Title: Polar metabolites identified in interstitial fluid of orthotopic mouse pancreatic tumors after vehicle gavage

Mouse pancreatic ductal adenocarcinoma cells were implanted into the pancreas of C57BL/6J mice and grown to near end-stage disease. These animals were the controls for a test of the arginase inhibitor CB-1158: they received only a neutralized saline vehicle by oral gavage two hours before euthanasia. Interstitial fluid, the liquid bathing cells inside the tumor, was recovered by gently spinning freshly cut tumor halves through a fine nylon mesh. Polar metabolites were then extracted from it and analysed by liquid chromatography–mass spectrometry aimed mainly at amino acids.

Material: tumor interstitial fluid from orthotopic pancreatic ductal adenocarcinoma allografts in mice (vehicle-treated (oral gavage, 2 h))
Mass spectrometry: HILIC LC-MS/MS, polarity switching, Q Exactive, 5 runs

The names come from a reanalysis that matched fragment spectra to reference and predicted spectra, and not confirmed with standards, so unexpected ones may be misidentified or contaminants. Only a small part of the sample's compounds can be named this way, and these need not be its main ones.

Arginine [found in 5 of 5 runs]
Aspartic acid [found in 5 of 5 runs]
Choline [found in 5 of 5 runs]
Cystine [found in 5 of 5 runs]
Glutamic acid [found in 5 of 5 runs]
Glutamine [found in 5 of 5 runs]
Histidine [found in 5 of 5 runs]
Methionine [found in 5 of 5 runs]
Phenylalanine [found in 5 of 5 runs]
Proline [found in 5 of 5 runs]
Spermidine [found in 5 of 5 runs]
Spermine [found in 5 of 5 runs]
Tryptophan [found in 5 of 5 runs]
Serine [found in 4 of 5 runs]
N1-Acetylspermine [found in 2 of 5 runs]
Nicotinamide [found in 2 of 5 runs]

Most identifications are amino acids, including arginine, glutamine, proline and cystine, which fits an assay designed around amino acids. The polyamines spermidine and spermine, and acetylated N1-acetylspermine, were also matched. These lie downstream of ornithine, the product of arginase, and so are relevant to arginine metabolism in the tumor.